# CYC8 – General transcriptional corepressor CYC8 in Saccharomyces cerevisiae [P14922]

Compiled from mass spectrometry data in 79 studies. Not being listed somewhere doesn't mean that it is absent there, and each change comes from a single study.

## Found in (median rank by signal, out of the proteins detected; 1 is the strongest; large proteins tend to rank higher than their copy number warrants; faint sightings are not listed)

• colonies [#650 of 2500 (1 study)]
• cultured cells [#1000 of 3200 (71 studies, middle half 890 to 1300)]
• meiotic cells [#1100 of 2600 (1 study)]

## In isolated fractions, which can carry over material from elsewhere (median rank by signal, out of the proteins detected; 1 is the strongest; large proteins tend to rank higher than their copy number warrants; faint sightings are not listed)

• cultured cells, cytosol [#510 of 2600 (1 study)]
• cultured cells, insoluble fraction [#690 of 3300 (1 study)]
• cultured cells, nucleus [#730 of 3300 (1 study)]
• cultured cells, soluble fraction [#730 of 2700 (1 study)]
• cultured cells, 1,000 g pellet [#1100 of 3900 (1 study)]

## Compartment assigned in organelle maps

• nucleus [yeast cells]

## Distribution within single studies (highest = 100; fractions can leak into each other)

• fractions of cultured cells: whole 100, carbonate-washed membranes 73, crude membranes 53, ER membranes, Rtn1 immunoisolation 31
• fractions of cultured cells: cytosol 100, 1,000 g pellet 57, 3,000 g pellet 31, 6,000 g pellet 17, down to 78,000 g pellet 2

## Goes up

• nitrogen limitation (C/N 30) vs carbon limitation, in Saccharomyces cerevisiae chemostat cultures at dilution rate 0.2 per hour: 1.4x (n=2)
• nitrogen limitation (C/N 50) vs carbon limitation, in Saccharomyces cerevisiae chemostat cultures at dilution rate 0.2 per hour: 1.3x (n=2)
• 42 °C for 60 min vs 25 °C, Hsf1-depleted Msn2/4-deleted cells, in Saccharomyces cerevisiae cells: 2.4x (n=3)
• Hsf1 depletion with Msn2/Msn4 deletion vs wild type, at 37 °C for 60 min, in Saccharomyces cerevisiae cells: 3.3x (n=3)
• Hsf1 depletion with Msn2/Msn4 deletion vs control strain, at 42 °C for 30 min, in Saccharomyces cerevisiae anchor-away strain cells: 1.6x (n=3)
• desiccated and rehydrated soluble fraction vs total lysate, in clarified lysate of Saccharomyces cerevisiae BY4742 cells from log-phase culture: 1.6x (n=3)

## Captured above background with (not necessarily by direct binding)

• Tom6 wild-type trap-peptide pull-down vs cysteine-blocked control beads, in pull-downs with peptide-coupled SulfoLink beads from cytosolic fractions of Saccharomyces cerevisiae grown on glycerol medium: 4.8x (n=3)
• Tom6 Pfa trap-peptide pull-down vs cysteine-blocked control beads, in pull-downs with peptide-coupled SulfoLink beads from cytosolic fractions of Saccharomyces cerevisiae grown on glycerol medium: 5.7x (n=3)

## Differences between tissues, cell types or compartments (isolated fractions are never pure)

• pellet vs supernatant fraction, unstressed, in high-speed sedimentation fractions of cross-linked lysate of Saccharomyces cerevisiae cells expressing Myc-tagged Tpk3: 3.2x lower (n=3)
• Elo3-isolated ER membranes vs whole cell lysate, in Saccharomyces cerevisiae cells expressing Elo3 bait grown in SCD complete medium: 1.5x lower (n=3)
• Rtn1-isolated ER membranes vs whole cell lysate, in Saccharomyces cerevisiae cells expressing Rtn1 bait grown in SCD complete medium: 1.5x lower (n=3)

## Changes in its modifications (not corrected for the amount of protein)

• S429 phosphorylation (P14922): rapamycin for 1 h vs untreated, in npr1 deletion cells, in Saccharomyces cerevisiae cells grown in synthetic dextrose complete medium: 1.7x higher (n=3)
• S741 phosphorylation (P14922): nocodazole mitotic arrest (90 min) vs early S-phase (30 min) after release from G1, in W303 Saccharomyces cerevisiae cells synchronized in G1 with alpha factor and released: 1.3x higher (n=3)
• S741 phosphorylation (P14922): starvation vs exponential growth, in Saccharomyces cerevisiae BY4741 cells: 1.6x lower (n=2)
• S780 phosphorylation (P14922): starvation vs exponential growth, in Saccharomyces cerevisiae BY4741 cells: 3.8x lower (n=2)
• S790 phosphorylation (P14922): nitrogen starvation vs exponential growth, wild type, in Saccharomyces cerevisiae wild-type cells grown in synthetic dextrose complete medium: 1.6x higher (n=6)
• S793 phosphorylation (P14922): nitrogen starvation vs exponential growth, wild type, in Saccharomyces cerevisiae wild-type cells grown in synthetic dextrose complete medium: 2.3x lower (n=6)
• S815 phosphorylation (P14922): rapamycin for 1 h vs untreated, in npr1 deletion cells, in Saccharomyces cerevisiae cells grown in synthetic dextrose complete medium: 2.9x higher (n=3)
• S817 phosphorylation (P14922): nocodazole mitotic arrest (90 min) vs early S-phase (30 min) after release from G1, in W303 Saccharomyces cerevisiae cells synchronized in G1 with alpha factor and released: 1.5x higher (n=3)
• S817 phosphorylation (P14922): starvation vs exponential growth, in Saccharomyces cerevisiae BY4741 cells: 1.6x lower (n=2)
• S831 phosphorylation (P14922): nitrogen starvation vs exponential growth, wild type, in Saccharomyces cerevisiae wild-type cells grown in synthetic dextrose complete medium: 1.7x higher (n=6)
• S866 phosphorylation (P14922): starvation vs exponential growth, in Saccharomyces cerevisiae BY4741 cells: 3.7x higher (n=2)
• S939 phosphorylation (P14922): 8 days of starvation vs exponential growth, both untreated, in Saccharomyces cerevisiae cells grown in SD medium: 3.7x higher (n=3)
• S939 phosphorylation (P14922): starvation vs exponential growth, in Saccharomyces cerevisiae BY4741 cells: 2.9x higher (n=2)
• S943 phosphorylation (P14922): starvation vs exponential growth, in Saccharomyces cerevisiae BY4741 cells: 3x higher (n=2)
• T754 phosphorylation (P14922): nitrogen starvation vs exponential growth, wild type, in Saccharomyces cerevisiae wild-type cells grown in synthetic dextrose complete medium: 2.1x lower (n=6)